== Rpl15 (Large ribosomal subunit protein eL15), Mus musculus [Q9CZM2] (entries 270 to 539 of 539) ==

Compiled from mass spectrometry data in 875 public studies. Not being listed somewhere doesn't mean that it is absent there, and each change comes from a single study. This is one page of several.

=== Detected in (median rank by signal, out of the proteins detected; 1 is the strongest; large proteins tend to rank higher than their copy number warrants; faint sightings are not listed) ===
cerebral cortex | no. 850 of 4500 (15 studies, middle half 690 to 1400)
cortical cultures | no. 820 of 4200 (1 study)
triceps brachii muscle | no. 560 of 2000 (1 study)
heart | no. 730 of 3400 (34 studies, middle half 550 to 1000)
sperm | no. 830 of 4200 (3 studies, 530 to 920)
glomeruli | no. 1300 of 9700 (1 study)
colon epithelial cells | no. 880 of 4700 (5 studies, 320 to 1300)
cortical cultures (Mus musculus with Human alphaherpesvirus 1) | no. 830 of 4100 (1 study)
liver endothelial cells | no. 830 of 4100 (1 study)
middle cerebral artery | no. 430 of 1100 (1 study)
tibialis anterior muscle | no. 580 of 1900 (4 studies, 500 to 620)
motor cortex | no. 620 of 2100 (1 study)
bone marrow stromal cells | no. 390 of 800 (1 study)
aortic arch | no. 610 of 1900 (2 studies, 360 to 860)
brainstem | no. 990 of 5000 (2 studies, 470 to 1500)
muscle-tendon junction | no. 820 of 3400 (1 study)
gastrocnemius muscle | no. 780 of 3100 (6 studies, 670 to 1300)
brain | no. 980 of 4700 (42 studies, middle half 720 to 1300)
blood plasma | no. 700 of 2400 (1 study)
4-cell embryo | no. 890 of 3600 (2 studies, 640 to 1100)
cortical projection neurons | no. 560 of 1400 (1 study)
full-grown oocytes | no. 840 of 3200 (2 studies, 300 to 1400)
colon epithelium (Mus musculus with Citrobacter rodentium) | no. 1200 of 6300 (1 study)
intestinal smooth muscle | no. 460 of 960 (1 study)
hippocampus | no. 950 of 4100 (43 studies, middle half 740 to 1300)
hypothalamus | no. 1100 of 5000 (8 studies, middle half 790 to 1300)
hippocampal slice culture | no. 630 of 1800 (1 study)
aorta | no. 910 of 3600 (5 studies, 590 to 1500)
type II pneumocytes | no. 630 of 1600 (1 study)
urine | no. 700 of 2000 (1 study)
KPK cells | no. 970 of 3700 (1 study)
small mesenteric artery | no. 530 of 1100 (1 study)
striatum | no. 1100 of 4900 (10 studies, middle half 630 to 1600)
lung fibroblasts | no. 1400 of 7100 (1 study)
astrocytes | no. 1400 of 6800 (2 studies, 1100 to 1600)
subcutaneous adipose tissue | no. 1300 of 6200 (2 studies)
lens fiber cells | no. 810 of 2300 (1 study)
lacrimal gland | no. 640 of 1500 (1 study)
cortex | no. 860 of 2500 (3 studies, 700 to 1000)
heart left ventricle | no. 910 of 2900 (7 studies, 310 to 1300)
tear fluid | no. 630 of 1300 (2 studies, 630 to 640)
cone photoreceptors | no. 590 of 1100 (1 study)
skeletal muscle fibers | no. 720 of 1700 (2 studies, 240 to 1200)
cardiomyocytes | no. 760 of 1800 (3 studies, 580 to 1500)
TtT/GF cells | no. 820 of 2000 (1 study)
lung neutrophils | no. 1200 of 4000 (2 studies, 950 to 1400)
synovial fluid | no. 840 of 2000 (1 study)
tendon | no. 910 of 2300 (3 studies, 110 to 1400)
oocytes and preimplantation embryos | no. 970 of 2600 (1 study)
dorsal root ganglion macrophages | no. 860 of 1900 (1 study)
alveolar type 2 cells | no. 1200 of 3700 (1 study)
heart infarct border zone | no. 1100 of 2900 (1 study)
muscle | no. 1200 of 3500 (3 studies, 380 to 1400)
mixed forebrain culture | no. 1200 of 3300 (1 study)
visceral adipose tissue | no. 1700 of 6300 (2 studies, 1300 to 2200)
thalamus | no. 2100 of 8800 (1 study)
2-cell embryo | no. 1100 of 2200 (1 study)
cortical neurons (Mus musculus with West Nile virus) | no. 1700 of 4800 (1 study)
nucleus accumbens | no. 1800 of 5400 (1 study)
monocytic MDSCs | no. 1100 of 1900 (1 study)
cerebrospinal fluid | no. 1100 of 2000 (2 studies, 1000 to 1200)
medial prefrontal cortex | no. 1300 of 2400 (1 study)
prefrontal cortex | no. 1900 of 5600 (4 studies, 1300 to 2400)
ML-1 cells | no. 2200 of 7000 (1 study)
skin fibroblasts | no. 1900 of 5400 (1 study)
diaphragm | no. 2100 of 6100 (1 study)
superior mesenteric artery | no. 1300 of 2400 (1 study)
aortic root | no. 1300 of 2400 (1 study)
rectus femoris muscle | no. 1500 of 2700 (1 study)
peripheral nerve | no. 1500 of 2900 (1 study)
renal proximal tubule cells | no. 1300 of 2000 (1 study)
1-cell embryo | no. 1500 of 2500 (1 study)
ventral tegmental area | no. 1800 of 3200 (1 study)

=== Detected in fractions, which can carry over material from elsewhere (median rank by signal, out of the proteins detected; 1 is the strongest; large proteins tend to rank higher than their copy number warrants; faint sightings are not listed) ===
forebrain, ribosome-enriched fraction | no. 9 of 400 (1 study)
J774 macrophages, light membranes | no. 30 of 3100 (1 study)
neocortex, 80S ribosomes | no. 36 of 2200 (1 study)
B16-F10 cells, protein aggregates | no. 28 of 1400 (1 study)
bone marrow, cytoplasm | no. 81 of 7300 (1 study)
neocortex, polysomes | no. 45 of 2000 (1 study)
Engelbreth-Holm-Swarm sarcoma, extracellular matrix | no. 43 of 1600 (1 study)
C2C12 cells, cytoplasm | no. 91 of 6900 (1 study)
pluripotent stem cells, chromatin | no. 84 of 5600 (1 study)
stem cells, chromatin | no. 81 of 4300 (1 study)
embryonic tissues, ribosomes | no. 36 of 570 (1 study)
mesothelial cells, cytosol | no. 98 of 4200 (1 study)
hepatic stellate cells, cytosol | no. 86 of 3100 (1 study)
GT1-7 cells, light organelle pellet | no. 92 of 3500 (1 study)
MC3T3-E1 cells, matrix vesicles | no. 63 of 1600 (1 study)
leptotene/zygotene spermatocytes, chromatin | no. 69 of 1700 (1 study)
induced regulatory T cells, cell surface | no. 82 of 2400 (1 study)
small intestinal epithelial cells, cytosol | no. 120 of 4900 (1 study)
adipocytes, extracellular vesicles | no. 76 of 1800 (1 study)
embryonic stem cells, mitotic chromosomes | no. 110 of 3100 (1 study)
embryonic stem cells, ribosome-associated proteins | no. 54 of 730 (1 study)
mesothelial cells, membranes | no. 160 of 6000 (1 study)
pachytene/diplotene/diakinesis spermatocytes, chromatin | no. 98 of 2000 (1 study)
hepatic stellate cells, membranes | no. 140 of 3900 (1 study)
brain, extracellular vesicles | no. 110 of 2300 (2 studies, 82 to 130)
pancreas, extracellular matrix-enriched fraction | no. 79 of 1200 (1 study)
cancer-associated fibroblasts, culture medium | no. 130 of 3400 (1 study)
cerebral cortex, cytosol | no. 210 of 8200 (1 study)
cortical neuron soma, soma | no. 190 of 5800 (1 study)
brain microvessels, microvascular fragments | no. 240 of 9100 (1 study)
small intestinal epithelial cells, membranes | no. 210 of 6400 (1 study)
hippocampus, cytosol | no. 240 of 7800 (1 study)
embryonic stem cells, ribosome pellet | no. 79 of 730 (1 study)
RAW264.7 cells, exosomes | no. 82 of 790 (1 study)
GT1-7 cells, mitochondria | no. 180 of 3400 (1 study)
splenic dendritic cells, intracellular compartment | no. 110 of 1500 (1 study)
kidney, ribosomes | no. 53 of 310 (1 study)
RAW264.7 cells, extracellular vesicles | no. 92 of 930 (1 study)
embryonic stem cells, nucleus | no. 200 of 4200 (3 studies, 140 to 620)
frontal cortex, synaptosomes | no. 180 of 3000 (1 study)
bone marrow, membranes | no. 310 of 8500 (1 study)
pancreas, extracellular matrix | no. 48 of 200 (1 study)
C2C12 cells, nucleus | no. 260 of 5800 (1 study)
liver, nuclear extract | no. 280 of 6500 (1 study)
embryonic stem cells, cytosol | no. 200 of 3300 (1 study)
brown adipocytes, mitochondria | no. 200 of 3200 (1 study)
testis, 80S ribosomes | no. 140 of 1400 (1 study)
lens, membranes | no. 72 of 330 (1 study)
macrophages, ribosomes | no. 160 of 1400 (1 study)
liver, nucleus | no. 220 of 2800 (1 study)
brain, nucleus | no. 230 of 3100 (1 study)
liver, ribosomes | no. 71 of 280 (1 study)
C2C12 myotubes, culture medium | no. 150 of 1200 (1 study)
K7M2 cells, extracellular vesicles | no. 120 of 700 (1 study)
brain, pericentric heterochromatin | no. 240 of 2800 (1 study)
retina, membranes | no. 300 of 4200 (1 study)
brain, ribosomes | no. 88 of 340 (1 study)
RAW264.7 osteoclast-like cells, extracellular vesicles | no. 120 of 610 (1 study)
inferior colliculus, synaptosome-enriched P2 fraction | no. 350 of 4700 (1 study)
cytotoxic T cells, culture medium | no. 170 of 1000 (1 study)
epiblast stem cells, chromatin | no. 340 of 4000 (1 study)
skeletal muscle, insoluble fraction | no. 240 of 1800 (1 study)
Neuro-2a cells, soluble fraction | no. 210 of 1300 (1 study)
embryonic stem cells, nuclear extract | no. 360 of 3800 (1 study)
embryonic fibroblasts, membranes | no. 370 of 3700 (1 study)
E0771 LM2 cells, plasma membrane | no. 350 of 3300 (1 study)
T-cell blasts, exosomes | no. 340 of 3100 (1 study)
SCLC cells, extracellular vesicles | no. 300 of 2300 (1 study)
cytotoxic T cells, extracellular vesicles | no. 250 of 1500 (1 study)
heart, decellularized extracellular matrix | no. 330 of 2600 (1 study)
brain endothelial cells, culture medium | no. 290 of 2000 (1 study)
cortical neurons, membranes | no. 290 of 1900 (1 study)
liver, post-nuclear supernatant | no. 410 of 3800 (1 study)
lung, extracellular vesicles | no. 340 of 2600 (1 study)
MC38 cells, culture medium | no. 280 of 1800 (1 study)
splenic dendritic cells, plasma membrane | no. 250 of 1400 (1 study)
liver, membranes | no. 400 of 3500 (1 study)
iKras PDAC cells, OOPS organic phase | no. 350 of 2600 (1 study)
liver, cytoplasm | no. 580 of 6600 (1 study)
placenta, extracellular vesicles | no. 260 of 1200 (1 study)
early differentiated embryonic stem cells, chromatin | no. 500 of 4200 (1 study)
kidney, nuclear extract | no. 650 of 7200 (1 study)
T-cell blasts, T-cell immunological synaptosomes | no. 450 of 3300 (1 study)
4T1 cells, extracellular vesicles | no. 260 of 1100 (1 study)
embryonic stem cells, chromatin | no. 460 of 3400 (6 studies, 44 to 770)
lung, nuclear extract | no. 680 of 7400 (1 study)
B16-F10 cells, extracellular vesicles | no. 320 of 1500 (1 study)
cultured cancer cell lines, extracellular vesicles | no. 300 of 1400 (1 study)
gonadal white adipocytes, culture medium | no. 710 of 6900 (1 study)
liver, pericentric heterochromatin | no. 400 of 2100 (1 study)
tail tendon, high salt/SDS extract | no. 290 of 1100 (1 study)
MIN6 cells, extracellular vesicles | no. 290 of 1100 (1 study)
bone marrow neutrophils, neutrophil extracellular traps | no. 610 of 4600 (1 study)
skeletal muscle, soluble fraction | no. 500 of 3100 (1 study)
8661 pancreatic cancer cells, culture medium | no. 470 of 2600 (1 study)
hippocampus, synaptosomes | no. 730 of 6400 (2 studies, 460 to 1000)
liver, mitochondria | no. 450 of 2400 (3 studies, 160 to 470)
hepatocytes, culture medium | no. 340 of 1400 (1 study)
cerebral cortex, synaptosomes | no. 750 of 6400 (2 studies, 480 to 1000)
MH-S cells, extracellular vesicles | no. 630 of 4300 (1 study)
B16-F1 cells, extracellular vesicles | no. 380 of 1500 (1 study)
hippocampus, soluble fraction | no. 410 of 1500 (1 study)
dermal microvascular endothelial cells, extracellular vesicles | no. 630 of 3300 (1 study)
tail tendon, soluble fraction | no. 560 of 2600 (1 study)
heart, membranes | no. 730 of 3800 (2 studies, 370 to 1100)
9091 pancreatic cancer cells, culture medium | no. 630 of 2700 (1 study)
reprogrammed hepatocytes, culture medium | no. 500 of 1700 (1 study)
spleen, integral membranes | no. 590 of 2200 (1 study)
brain endothelial cells, extracellular vesicles | no. 920 of 4900 (1 study)
heart left ventricle, soluble fraction | no. 890 of 3800 (1 study)
hippocampus, P2 membrane fraction | no. 810 of 2900 (1 study)
brain, membranes | no. 1000 of 4000 (2 studies, 820 to 1200)
bone marrow neutrophils, neutrophil extracellular traps (Mus musculus with SFTS virus) | no. 1100 of 4200 (1 study)
brain and spinal cord, myelin | no. 1200 of 4400 (1 study)
brown adipose tissue, mitochondria | no. 1200 of 4300 (1 study)
cerebral cortex, synaptoneurosomes | no. 2500 of 8600 (1 study)

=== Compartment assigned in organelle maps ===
ribosome | kidney, liver, tibialis anterior muscle

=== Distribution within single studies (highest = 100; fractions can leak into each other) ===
left ventricle 100, right ventricle 67, left atrium 50, right atrium 43
intestinal crypt (Paneth cell-enriched) 100, intestinal villus 56, intestinal smooth muscle 43
thymus 100, spleen 79, lung 69, kidney 11
blastocyst 100, morula 54, 8-cell embryo 37, MII oocytes 26, down to late 2-cell embryo 16
skeletal muscle 100, muscle-tendon junction 63, tendon 32
BV-2 cells 100, cultured microglia 52, microglia 35
liver 100, kidney 62, brain 46
bone marrow 100, spleen 92, stomach 49, large intestine 39, down to skeletal muscle 14
paw skin 100, dorsal root ganglion 61, dorsal spinal cord 44, sciatic nerve 33
fractions of neural stem cells: cytosol 100, whole 51, nucleus 23
fractions of 4T1 cells: small extracellular vesicles 100, 2800 g pellet 96, large extracellular vesicles 77, blebbisomes 19, down to motile vesicles 2

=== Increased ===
8-cell embryo vs 4-cell embryo, in mouse oocytes and preimplantation embryos: 2.1× (n=3)
high-fat diet vs regular chow diet, 6 months, in aorta of Ldlr-deficient mice: 1.6× (n=4)
LPS + IL-4 stimulation vs naive, in primary B cells from mouse lymph nodes, activated in culture: 2.5× (n=3)
activated vs naive, in primary B cells from mouse lymph nodes: 4.2× (n=3)
LPS and IL-4 (24 h) vs naive, in CD19+ B cells sorted from lymph nodes of adult C57BL/6 mice: 3.2× (n=3)
anti-CD40 (40 h) vs naive, in B cells purified from lymph nodes of adult C57BL/6 mice: 1.6× (n=3)
anti-CD40 + IL-4 (40 h) vs naive, in B cells purified from lymph nodes of adult C57BL/6 mice: 4.1× (n=3)
anti-IgM (40 h) vs naive, in B cells purified from lymph nodes of adult C57BL/6 mice: 3.6× (n=3)
anti-IgM + anti-CD40 (40 h) vs naive, in B cells purified from lymph nodes of adult C57BL/6 mice: 3.7× (n=3); this study has 2 more such comparisons
blastocyst vs full-grown oocyte, in blastocysts from C57BL/6J female x PWK/PhJ male mice, cultured in vitro from 8-cell embryos vs full-grown oocytes of C57BL/6J female mice: 3.4× (n=2)
mTOR inhibitor (2 days) vs normal E4.5, in single pre-implantation mouse embryos: 1.8× (n=5)
DSS colitis day 38 vs healthy, in decellularized extracellular matrix of colon from mice: 2× (n=5)
DSS colitis day 80 vs healthy, in decellularized extracellular matrix of colon from mice: 2.1× (n=5)
lysolecithin lesion at 7 dpi vs no injection, in corpus callosum of mice: quantified only in 7 dpi (n=4)
RAPIDASH eluate vs sucrose cushion pellet, in ribosome-associated proteins enriched by RAPIDASH from mouse E14 embryonic stem cells vs ribosome-containing sucrose cushion pellet from mouse E14 embryonic stem cells: 1.4× (n=3)
medium from Atg7 knockout adipocytes vs medium from wild type adipocytes, both on high-fat diet, in medium conditioned for 24 h by gonadal white adipose tissue adipocytes from high-fat-diet-fed mice: 1.7× (n=4)
Bud23 knockout (Mck-Cre) vs Cre-negative littermate control, in hearts of 26-day-old Bud23 fl/fl mice: 1.8× (n=3)
heterozygous Chchd10 mutant knock-in vs wild type, in heart tissue of mice: 1.4× (n=4)
Lrpprc knockout vs control at 7 weeks of age, in Percoll-purified mitochondria from hearts of mice: 1.7× (n=4)
wild-type Citrobacter rodentium infection vs uninfected, in intestinal epithelial cells isolated from the colon of mice: 1.4× (n=2)
Coxiella burnetii infection vs uninfected, in extracellular vesicles from J774 mouse macrophage cultures: 1.8×
p62 T352A knock-in vs p62 wild type, both with hepatocyte Atg7 knockout, in cytoplasmic fraction of livers from 3-month-old C57BL/6 mice: 1.6×
HCC recurrence vs no recurrence, in distant normal liver tissue of mice with hepatocellular carcinoma: 1.6× (n=7)
morula vs 8-cell embryo, in mouse oocytes and pre-implantation embryos, zona pellucida removed: quantified only in Morula (n=2)
24 h activation with anti-CD3/CD28 vs resting, young mice, in naive CD4+ T cells purified from spleens of mice: 1.9× (n=3)
cycloheximide vs control, in mouse NIH/3T3 fibroblasts: 2.1× (n=4)
cerulein-induced acute pancreatitis vs sham, in pancreas of mice: 1.9× (n=6)
24 h 2D culture of primary hepatocytes vs whole liver, in primary hepatocytes isolated from liver of adult male C57BL/6NTac mice and 2D-cultured vs liver of adult male C57BL/6NTac mice: 2× (n=8)
Tmem232 knockout vs wild type, in sperm from the cauda epididymis of 8-week-old male mice: 1.7× (n=3)
early diplotene vs late pachytene spermatocytes, in sorted male germ cells from mouse testis: 1.5× (n=3)
activated (CD11a-positive) vs control (CD11a-negative) CD4+ T cells, in P2rx7 knockout mice, in flow-sorted splenic CD4+ T cells from Plasmodium chabaudi-infected mice at day 6 of infection: 1.7× (n=3)
R6/2 vs non-carrier, both with astrocyte-targeted ZFP, in striatum of mice: 1.5× (n=3)
corneal abrasion (18 h) vs basal, in Pax6+/+ mice, in tears of adult female mice: 1.6× (n=5)

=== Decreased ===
trametinib plus nintedanib (3 days) vs untreated, in secreted proteins in concentrated culture supernatant of mouse 9091 pancreatic cancer cells: 1.5× (n=3)
obese vs lean mice, ultracentrifugation-isolated AdEVs, in adipocyte-derived extracellular vesicles from epididymal white adipose tissue of male C57BL/6J mice, isolated by ultracentrifugation: 2× (n=4)
4 weeks vs 1 week of age, in brain of C57BL/6J mice: 1.9× (n=9)
12 weeks high-fat diet vs chow diet, in wild type, in brown adipose tissue of mice: 1.3× (n=4)
2i + LIF medium vs serum + LIF medium, in chromatin purified by SPACE from 46C mouse embryonic stem cells: 1.6× (n=2)
8 weeks high-fat diet vs 8 weeks regular chow, in epididymal visceral white adipose tissue of mice: 3× (n=5)
Lrrc58 siRNA B vs scramble siRNA, in primary hepatocytes isolated from mouse liver, cultured: 1.4× (n=5)
high-fat diet with ethanol in drinking water vs untreated, in peptidisc membrane protein library from liver of mice: 2.8× (n=3)
hepatocyte-specific Atg7 knockout vs control, in cytoplasmic fraction of livers from 3-month-old C57BL/6 mice: 1.5×
32 °C vs 37 °C, both in 350 mOsm/l medium, in quiescent primary lung fibroblasts from mice, grown to confluence in culture: 1.4× (n=2)
day 21 vs day 7 of osteogenic differentiation, in matrix vesicles isolated from extracellular matrix of MC3T3-E1 mouse osteoblast cultures: 3.9× (n=3)
IFN-γ activation vs resting, in phagosomes isolated from RAW264.7 mouse macrophages: 2.2× (n=3)
spared nerve injury vs sham surgery, 7 days after, in sciatic nerve of 4-week-old male mice: 2× (n=6)

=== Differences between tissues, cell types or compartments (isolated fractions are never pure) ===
MoVes vs small EVs, in extracellular vesicles from mouse 4T1 breast cancer cells: 50× lower (n=3)
MoVes vs large EVs, in extracellular vesicles from mouse 4T1 breast cancer cells: 52× lower (n=3)
brain capillary fraction vs whole brain lysate, in Mus musculus: 1.6× higher (n=4)
distal vs proximal colon epithelium, in Mus musculus: 2× higher (n=4)
crypt region (Paneth cell-enriched) vs smooth muscle, in laser-capture microdissected regions of mouse small intestine: 2.3× higher (n=3)
kidney vs brain, in Mus musculus: 1.3× higher (n=2)
kidney vs liver, ZT4, in Mus musculus nuclear extract: 2.3× lower (n=3)
kidney vs liver, ZT7, in Mus musculus nuclear extract: 4× lower (n=3)
left atrium vs left ventricle, in heart tissue of mice: 1.9× lower (n=3)
liver vs brain, in Mus musculus: 2.1× higher (n=2)
lung vs kidney, in Mus musculus: 5.6× higher (n=3)
lung vs liver, ZT7, in Mus musculus nuclear extract: 7.4× lower (n=3)
nucleus vs whole cell input, in mouse neural stem cells: 2.3× lower (n=4)
nucleus vs cytosol, in mouse neural stem cells: 4.5× lower (n=4)
sorted mast cells vs total peritoneal exudate cells, in Mus musculus: 1.8× lower (n=6)
preCFU-E vs preMegE, both wild type, in Mus musculus: 1.8× higher (n=3)
exosomes vs parental cell lysate, in Mus musculus T-cell blasts: 1.8× higher (n=3)
TIS vs parental cell lysate, in Mus musculus T-cell blasts: 2.4× higher (n=3)
tendon vs central muscle, in soleus muscle of mice, dissected into parts: 2.9× lower (n=4)
tendon vs muscle-tendon junction, in soleus muscle of mice, dissected into parts: 2.1× lower (n=4)

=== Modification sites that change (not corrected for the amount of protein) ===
S187 phosphorylation (Q9CZM2): Ybx1 shRNA knockdown vs non-targeting shRNA, in mouse Ba/F3 pro-B cells expressing JAK2 V617F: 2.4× higher (n=4)
S97 phosphorylation (Q9CZM2): 32 °C vs 37 °C, both in 350 mOsm/l medium, in quiescent primary lung fibroblasts from mice, grown to confluence in culture: 1.7× lower (n=2)
Y59 phosphotyrosine (Q9CZM2): Fgfr2 lacking exon 18 vs full-length Fgfr2, in mouse NMuMG mammary epithelial cells stably expressing the indicated construct: 2.4× lower (n=3)